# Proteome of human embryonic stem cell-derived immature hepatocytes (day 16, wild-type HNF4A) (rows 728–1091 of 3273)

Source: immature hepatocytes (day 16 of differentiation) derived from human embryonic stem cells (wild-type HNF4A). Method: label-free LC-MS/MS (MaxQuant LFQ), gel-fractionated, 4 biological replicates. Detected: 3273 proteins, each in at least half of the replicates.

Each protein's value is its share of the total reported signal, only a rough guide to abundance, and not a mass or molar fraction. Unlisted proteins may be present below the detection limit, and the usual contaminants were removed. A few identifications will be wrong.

symbol,description,abundance (ppm)
VAMP8,Vesicle-associated membrane protein 8,180
NDUFS8,"NADH dehydrogenase [ubiquinone] iron-sulfur protein 8, mitochondrial",180
CARS1,"Cysteine--tRNA ligase, cytoplasmic",180
RPS19,Small ribosomal subunit protein eS19,170
XPO1,Exportin-1,170
PYCR1,"Pyrroline-5-carboxylate reductase 1, mitochondrial",170
STX12,Syntaxin-12,170
LYPLA2,Acyl-protein thioesterase 2,170
TOMM22,Mitochondrial import receptor subunit TOM22 homolog,170
EML4,Echinoderm microtubule-associated protein-like 4,170
PSMD8,26S proteasome non-ATPase regulatory subunit 8,170
PCBD1,Pterin-4-alpha-carbinolamine dehydratase,170
VPS13C,Intermembrane lipid transfer protein VPS13C,170
NID1,Nidogen-1,170
MYL6,Myosin light polypeptide 6,170
TXNDC12,Thioredoxin domain-containing protein 12,170
DHRS7,Dehydrogenase/reductase SDR family member 7,170
AP2B1,AP-2 complex subunit beta,170
NDUFA13,NADH dehydrogenase [ubiquinone] 1 alpha subcomplex subunit 13,170
NADK2,"NAD kinase 2, mitochondrial",170
SKP1,S-phase kinase-associated protein 1,170
TOMM70,Mitochondrial import receptor subunit TOM70,170
VPS25,Vacuolar protein-sorting-associated protein 25,170
PDXK,Pyridoxal kinase,170
RPS9,Small ribosomal subunit protein uS4,170
SNX6,Sorting nexin-6,170
IARS1,"Isoleucine--tRNA ligase, cytoplasmic",170
G6PD,Glucose-6-phosphate 1-dehydrogenase,170
NSFL1C,NSFL1 cofactor p47,170
CYC1,"Cytochrome c1, heme protein, mitochondrial",170
GYG1,Glycogenin-1,170
SF3A1,Splicing factor 3A subunit 1,170
PSME2,Proteasome activator complex subunit 2,170
NUCB1,Nucleobindin-1,170
PA2G4,Proliferation-associated protein 2G4,170
SCO1,"Protein SCO1 homolog, mitochondrial",170
RAB9A,Ras-related protein Rab-9A,170
IARS2,"Isoleucine--tRNA ligase, mitochondrial",170
P4HA2,Prolyl 4-hydroxylase subunit alpha-2,170
RANBP1,Ran-specific GTPase-activating protein,170
TPM2,Tropomyosin beta chain,170
HNRNPA3,Heterogeneous nuclear ribonucleoprotein A3,170
HSP90AB2P,Putative heat shock protein HSP 90-beta 2,170
ABHD11,sn-1-specific diacylglycerol lipase ABHD11,160
ALDH1B1,"Aldehyde dehydrogenase X, mitochondrial",160
MPDU1,Mannose-P-dolichol utilization defect 1 protein,160
TWF2,Twinfilin-2,160
DDAH2,Putative hydrolase DDAH2,160
RPS15,Small ribosomal subunit protein uS19,160
TMEM109,Voltage-gated monoatomic cation channel TMEM109,160
PFDN2,Prefoldin subunit 2,160
HSD17B12,Very-long-chain 3-oxoacyl-CoA reductase,160
GNB2,Guanine nucleotide-binding protein G(I)/G(S)/G(T) subunit beta-2,160
RAB8A,Ras-related protein Rab-8A,160
SRPRB,Signal recognition particle receptor subunit beta,160
TCP1,T-complex protein 1 subunit alpha,160
DNM2,Dynamin-2,160
ECI2,Enoyl-CoA delta isomerase 2,160
RARS1,"Arginine--tRNA ligase, cytoplasmic",160
IMPDH2,Inosine-5'-monophosphate dehydrogenase 2,160
SMARCA4,SWI/SNF-related matrix-associated actin-dependent regulator of chromatin subfamily A member 4,160
SLC25A1,"Tricarboxylate transport protein, mitochondrial",160
ZYX,Zyxin,160
CAPG,Macrophage-capping protein,160
NIPSNAP3A,Protein NipSnap homolog 3A,160
EEF1B2,Elongation factor 1-beta,160
POR,NADPH--cytochrome P450 reductase,160
DYNLRB1/DYNLRB2,Dynein light chain roadblock-type 1,150
RRAS2,Ras-related protein R-Ras2,150
HM13,Signal peptide peptidase,150
MTPN,Myotrophin,150
IPO7,Importin-7,150
COMMD9,COMM domain-containing protein 9,150
EIF2S3/EIF2S3B,Eukaryotic translation initiation factor 2 subunit 3,150
GPX1,Glutathione peroxidase 1,150
RO60,RNA-binding protein RO60,150
RAB25,Ras-related protein Rab-25,150
API5,Apoptosis inhibitor 5,150
DCTN2,Dynactin subunit 2,150
HSPG2,Basement membrane-specific heparan sulfate proteoglycan core protein,150
QDPR,Dihydropteridine reductase,150
CPOX,"Oxygen-dependent coproporphyrinogen-III oxidase, mitochondrial",150
KTN1,Kinectin,150
PMPCA,Mitochondrial-processing peptidase subunit alpha,150
ARL3,ADP-ribosylation factor-like protein 3,150
CLUH,Clustered mitochondria protein homolog,150
ACY1,Aminoacylase-1,150
GLOD4,Glyoxalase domain-containing protein 4,150
VPS35,Vacuolar protein sorting-associated protein 35,150
TFG,Protein TFG,150
RAB4A,Ras-related protein Rab-4A,150
OTUB1,Ubiquitin thioesterase OTUB1,150
RALA,Ras-related protein Ral-A,150
CNOT1,CCR4-NOT transcription complex subunit 1,150
TMED2,Transmembrane emp24 domain-containing protein 2,140
KIF1A,Kinesin-like protein KIF1A,140
SF3A3,Splicing factor 3A subunit 3,140
SYMPK,Symplekin,140
INF2,Inverted formin-2,140
NAP1L4,Nucleosome assembly protein 1-like 4,140
ME2,"NAD-dependent malic enzyme, mitochondrial",140
VIL1,Villin-1,140
LIN7C,Protein lin-7 homolog C,140
SF3B1,Splicing factor 3B subunit 1,140
ABAT,"4-aminobutyrate aminotransferase, mitochondrial",140
ERH,Enhancer of rudimentary homolog,140
FKBP1A,Peptidyl-prolyl cis-trans isomerase FKBP1A,140
PGM3,Phosphoacetylglucosamine mutase,140
ALDH3A2,Aldehyde dehydrogenase family 3 member A2,140
USP9X,Ubiquitin carboxyl-terminal hydrolase 9X,140
ARMT1,Damage-control phosphatase ARMT1,140
CCT6A,T-complex protein 1 subunit zeta,140
STRAP,Serine-threonine kinase receptor-associated protein,140
FKBP3,Peptidyl-prolyl cis-trans isomerase FKBP3,140
HNRNPL,Heterogeneous nuclear ribonucleoprotein L,140
TM9SF2,Transmembrane 9 superfamily member 2,140
OCIAD2,OCIA domain-containing protein 2,140
PICALM,Phosphatidylinositol-binding clathrin assembly protein,140
AGA,N(4)-(beta-N-acetylglucosaminyl)-L-asparaginase,140
GNPDA1,Glucosamine-6-phosphate deaminase 1,140
DNM1L,Dynamin-1-like protein,140
CD2AP,CD2-associated protein,140
S100A6,Protein S100-A6,140
USP14,Ubiquitin carboxyl-terminal hydrolase 14,140
MACF1,"Microtubule-actin cross-linking factor 1, isoforms 1/2/3/4/5",140
ALDOC,Fructose-bisphosphate aldolase C,140
GGT1/GGT3P/GGT2P,Glutathione hydrolase 1 proenzyme,130
ELOB,Elongin-B,130
SF3B2,Splicing factor 3B subunit 2,130
GATM,"Glycine amidinotransferase, mitochondrial",130
LSS,Lanosterol synthase,130
PLD3,5'-3' exonuclease PLD3,130
UQCRQ,Cytochrome b-c1 complex subunit 8,130
C1QBP,"Complement component 1 Q subcomponent-binding protein, mitochondrial",130
EIF3M,Eukaryotic translation initiation factor 3 subunit M,130
RPS28,Small ribosomal subunit protein eS28,130
SPCS2,Signal peptidase complex subunit 2,130
SNX5,Sorting nexin-5,130
SGSH,N-sulphoglucosamine sulphohydrolase,130
CCT5,T-complex protein 1 subunit epsilon,130
GOLGA3,Golgin subfamily A member 3,130
HNRNPF,Heterogeneous nuclear ribonucleoprotein F,130
PPP1R7,Protein phosphatase 1 regulatory subunit 7,130
PRPF8,Pre-mRNA-processing-splicing factor 8,130
PSMD12,26S proteasome non-ATPase regulatory subunit 12,130
MRPL11,Large ribosomal subunit protein uL11m,130
SEC24A,Protein transport protein Sec24A,130
ROCK1,Rho-associated protein kinase 1,130
NCLN,BOS complex subunit NCLN,130
GNAS,Guanine nucleotide-binding protein G(s) subunit alpha isoforms XLas,130
ASPH,Aspartyl/asparaginyl beta-hydroxylase,130
SIAE,Sialate O-acetylesterase,130
TMED4,Transmembrane emp24 domain-containing protein 4,130
RAP2B,Ras-related protein Rap-2b,130
PCBP2,Poly(rC)-binding protein 2,130
NEU1,Sialidase-1,130
DNPH1,5-hydroxymethyl-dUMP N-hydrolase,130
ZMPSTE24,CAAX prenyl protease 1 homolog,130
CNN1,Calponin-1,130
BLMH,Bleomycin hydrolase,130
DUSP3,Dual specificity protein phosphatase 3,130
LTA4H,Leukotriene A-4 hydrolase,130
MANF,Mesencephalic astrocyte-derived neurotrophic factor,130
TMSB4X,Thymosin beta-4,130
EDF1,Endothelial differentiation-related factor 1,130
GOLGA4,Golgin subfamily A member 4,130
PVR,Poliovirus receptor,130
VASP,Vasodilator-stimulated phosphoprotein,120
CYB5R1,NADH-cytochrome b5 reductase 1,120
WASHC2A,WASH complex subunit 2A,120
CDV3,Protein CDV3 homolog,120
PSMD5,26S proteasome non-ATPase regulatory subunit 5,120
PREP,Prolyl endopeptidase,120
RPL22,Large ribosomal subunit protein eL22,120
SON,Protein SON,120
VAPB,Vesicle-associated membrane protein-associated protein B/C,120
FAHD1,"Oxaloacetate tautomerase FAHD1, mitochondrial",120
PAPSS1,Bifunctional 3'-phosphoadenosine 5'-phosphosulfate synthase 1,120
SCAMP3,Secretory carrier-associated membrane protein 3,120
H2BC14/H2BC15/H2BC9/…,Histone H2B type 1-M,120
RIDA,2-iminobutanoate/2-iminopropanoate deaminase,120
MRPL21,Large ribosomal subunit protein bL21m,120
TM9SF4,Transmembrane 9 superfamily member 4,120
CERS2,Ceramide synthase 2,120
ACAT2,"Acetyl-CoA acetyltransferase, cytosolic",120
MAT2A,S-adenosylmethionine synthase isoform type-2,120
ANP32B,Acidic leucine-rich nuclear phosphoprotein 32 family member B,120
APEH,Acylamino-acid-releasing enzyme,120
DTYMK,Thymidylate kinase,120
NANS,N-acetylneuraminate-9-phosphate synthase,120
CYRIB,CYFIP-related Rac1 interactor B,120
SLC25A20,Mitochondrial carnitine/acylcarnitine carrier protein,120
GSTM3,Glutathione S-transferase Mu 3,120
GLRX3,Glutaredoxin-3,120
RCC1,Regulator of chromosome condensation,120
ENAH,Protein enabled homolog,120
RAB21,Ras-related protein Rab-21,120
ARFGEF1,Brefeldin A-inhibited guanine nucleotide-exchange protein 1,120
CACYBP,Calcyclin-binding protein,120
NUDC,Nuclear migration protein nudC,120
RPS3A,Small ribosomal subunit protein eS1,120
CHP1,Calcineurin B homologous protein 1,120
RPS14,Small ribosomal subunit protein uS11,120
GNA13,Guanine nucleotide-binding protein subunit alpha-13,120
SEPHS1,"Selenide, water dikinase 1",120
NUDT16,U8 snoRNA-decapping enzyme,120
TXNDC17,Thioredoxin domain-containing protein 17,120
UBE2O,(E3-independent) E2 ubiquitin-conjugating enzyme,120
CLPTM1,Putative lipid scramblase CLPTM1,120
DBI,Acyl-CoA-binding protein,120
SRSF3,Serine/arginine-rich splicing factor 3,120
ACADM,"Medium-chain specific acyl-CoA dehydrogenase, mitochondrial",120
DDT/DDTL,D-dopachrome decarboxylase,120
SYNGR2,Synaptogyrin-2,110
LAMTOR5,Ragulator complex protein LAMTOR5,110
EIF3L,Eukaryotic translation initiation factor 3 subunit L,110
SLC1A5,Neutral amino acid transporter B(0),110
PPIC,Peptidyl-prolyl cis-trans isomerase C,110
SCCPDH,Saccharopine dehydrogenase-like oxidoreductase,110
NAP1L1,Nucleosome assembly protein 1-like 1,110
USP5,Ubiquitin carboxyl-terminal hydrolase 5,110
TUBA1A,Tubulin alpha-1A chain,110
ABCA1,Phospholipid-transporting ATPase ABCA1,110
ELAVL1,ELAV-like protein 1,110
BZW1,eIF5-mimic protein 2,110
ABCB7,"Iron-sulfur clusters transporter ABCB7, mitochondrial",110
AKR1B10,Aldo-keto reductase family 1 member B10,110
LIN7A,Protein lin-7 homolog A,110
TUBA1B/TUBA4A,Tubulin alpha-1B chain,110
H6PD,GDH/6PGL endoplasmic bifunctional protein,110
ACADS,"Short-chain specific acyl-CoA dehydrogenase, mitochondrial",110
HIGD1A,"HIG1 domain family member 1A, mitochondrial",110
ASRGL1,Isoaspartyl peptidase/L-asparaginase,110
MRPL13,Large ribosomal subunit protein uL13m,110
SLC44A2,Choline transporter-like protein 2,110
RPLP0/RPLP0P6,Large ribosomal subunit protein uL10,110
PLXNB2,Plexin-B2,110
MARS1,"Methionine--tRNA ligase, cytoplasmic",110
PSMD4,26S proteasome non-ATPase regulatory subunit 4,110
SLC1A3,Excitatory amino acid transporter 1,110
RPS8,Small ribosomal subunit protein eS8,110
RPS25,Small ribosomal subunit protein eS25,110
SEC24C,Protein transport protein Sec24C,110
DYNLT1,Dynein light chain Tctex-type 1,110
SLC2A1,"Solute carrier family 2, facilitated glucose transporter member 1",110
RNPEP,Aminopeptidase B,110
UQCRB,Cytochrome b-c1 complex subunit 7,110
GALM,Galactose mutarotase,110
DPP7,Dipeptidyl peptidase 2,110
PDCD5,Programmed cell death protein 5,110
SNAPIN,SNARE-associated protein Snapin,110
TOR1AIP2,Torsin-1A-interacting protein 2,110
ENPEP,Glutamyl aminopeptidase,110
DNPEP,Aspartyl aminopeptidase,110
PFKL,"ATP-dependent 6-phosphofructokinase, liver type",110
CDH2,Cadherin-2,110
EIF2S1,Eukaryotic translation initiation factor 2 subunit 1,110
TMSB10,Thymosin beta-10,110
NLN,"Neurolysin, mitochondrial",110
HNRNPR,Heterogeneous nuclear ribonucleoprotein R,110
TRAPPC3,Trafficking protein particle complex subunit 3,110
FKBP15,FK506-binding protein 15,110
HTT,Huntingtin,110
SNRPF,Small nuclear ribonucleoprotein F,110
ATP1B1,Sodium/potassium-transporting ATPase subunit beta-1,110
ITGAV,Integrin alpha-V,110
OSBP,Oxysterol-binding protein 1,110
ERO1A,ERO1-like protein alpha,110
CKAP5,Cytoskeleton-associated protein 5,110
SCARB1,Scavenger receptor class B member 1,110
HIBCH,"3-hydroxyisobutyryl-CoA hydrolase, mitochondrial",110
EEF1E1,Eukaryotic translation elongation factor 1 epsilon-1,100
BCAP31,B-cell receptor-associated protein 31,100
HMOX2,Heme oxygenase 2,100
RHOA,Transforming protein RhoA,100
NUDT21,Cleavage and polyadenylation specificity factor subunit 5,100
UBQLN1,Ubiquilin-1,100
RRBP1,Ribosome-binding protein 1,100
SUCLA2,"Succinate--CoA ligase [ADP-forming] subunit beta, mitochondrial",100
MYADM,Myeloid-associated differentiation marker,100
BUB3,Mitotic checkpoint protein BUB3,100
GGCT,Gamma-glutamylcyclotransferase,100
COPE,Coatomer subunit epsilon,100
PSMC3,26S proteasome regulatory subunit 6A,100
EHD1,EH domain-containing protein 1,100
PDXDC1,Pyridoxal-dependent decarboxylase domain-containing protein 1,100
DBN1,Drebrin,100
EBP,"3-beta-hydroxysteroid-Delta(8),Delta(7)-isomerase",100
PRKACA/PRKACB,cAMP-dependent protein kinase catalytic subunit alpha,100
TIMM44,Mitochondrial import inner membrane translocase subunit TIM44,100
NUDT4,Diphosphoinositol polyphosphate phosphohydrolase 2,100
PSEN1,Presenilin-1,100
PXDN,Peroxidasin homolog,100
KPNA3,Importin subunit alpha-4,100
FAM114A1,Protein NOXP20,100
SLC1A4,Neutral amino acid transporter A,100
GSTA1,Glutathione S-transferase A1,100
NUP214,Nuclear pore complex protein Nup214,100
RPS15A,Small ribosomal subunit protein uS8,100
PAFAH1B3,Platelet-activating factor acetylhydrolase IB subunit alpha1,100
SEC13,Protein SEC13 homolog,100
BOLA2,BolA-like protein 2,100
EIF3C/EIF3CL,Eukaryotic translation initiation factor 3 subunit C,100
STT3B,Dolichyl-diphosphooligosaccharide--protein glycosyltransferase subunit STT3B,100
MYL12A/MYL12B,Myosin regulatory light chain 12A,100
HARS1,"Histidine--tRNA ligase, cytoplasmic",100
HSPH1,Heat shock protein 105 kDa,100
MAGOHB,Protein mago nashi homolog 2,99
COPB2,Coatomer subunit beta',99
ITGA5,Integrin alpha-5,99
SUPT6H,Transcription elongation factor SPT6,98
MYO1B,Unconventional myosin-Ib,98
CRAT,Carnitine O-acetyltransferase,98
GAPVD1,GTPase-activating protein and VPS9 domain-containing protein 1,98
NDUFS3,"NADH dehydrogenase [ubiquinone] iron-sulfur protein 3, mitochondrial",98
ILF3,Interleukin enhancer-binding factor 3,98
MAP2K2,Dual specificity mitogen-activated protein kinase kinase 2,97
GPX8,Probable glutathione peroxidase 8,97
LAMB2,Laminin subunit beta-2,97
PFAS,Phosphoribosylformylglycinamidine synthase,97
ELOC,Elongin-C,96
SCFD1,Sec1 family domain-containing protein 1,96
SYNCRIP,Heterogeneous nuclear ribonucleoprotein Q,96
CARM1,Histone-arginine methyltransferase CARM1,96
AHSA1,Activator of 90 kDa heat shock protein ATPase homolog 1,96
SUMO2,Small ubiquitin-related modifier 2,96
TUBB2B,Tubulin beta-2B chain,96
SACM1L,Phosphatidylinositol-3-phosphatase SAC1,96
GLRX,Glutaredoxin-1,95
HCFC1,Host cell factor 1,95
DDX1,ATP-dependent RNA helicase DDX1,95
SH3BGRL2,SH3 domain-binding glutamic acid-rich-like protein 2,95
SHTN1,Shootin-1,95
RPS5,Small ribosomal subunit protein uS7,95
LRPAP1,Alpha-2-macroglobulin receptor-associated protein,95
PEA15,Astrocytic phosphoprotein PEA-15,94
TXNL1,Thioredoxin-like protein 1,94
NAGK,N-acetyl-D-glucosamine kinase,94
HMGB3,High mobility group protein B3,94
NNMT,Nicotinamide N-methyltransferase,94
ARF6,ADP-ribosylation factor 6,94
RNASET2,Ribonuclease T2,93
EIF3K,Eukaryotic translation initiation factor 3 subunit K,93
AGRN,Agrin,93
RSU1,Ras suppressor protein 1,93
VDAC3,Non-selective voltage-gated ion channel VDAC3,93
NDUFV2,"NADH dehydrogenase [ubiquinone] flavoprotein 2, mitochondrial",93
MIX23,Protein MIX23,93
NAXE,NAD(P)H-hydrate epimerase,93
ATP5MK,"ATP synthase F(0) complex subunit k, mitochondrial",93
EIF4A2,Eukaryotic initiation factor 4A-II,92
CIAPIN1,Anamorsin,92
AMACR,Alpha-methylacyl-CoA racemase,92
GRPEL1,"GrpE protein homolog 1, mitochondrial",92
RBM8A,RNA-binding protein 8A,92
EPS8L2,Epidermal growth factor receptor kinase substrate 8-like protein 2,92
PSME3,Proteasome activator complex subunit 3,91
CAPZA2,F-actin-capping protein subunit alpha-2,91
RAB3GAP2,Rab3 GTPase-activating protein non-catalytic subunit,91
SEC61B,Protein transport protein Sec61 subunit beta,91
NDUFS1,"NADH-ubiquinone oxidoreductase 75 kDa subunit, mitochondrial",91
RPL11,Large ribosomal subunit protein uL5,90
PPP2R2A,Serine/threonine-protein phosphatase 2A 55 kDa regulatory subunit B alpha isoform,90
ITGA2,Integrin alpha-2,90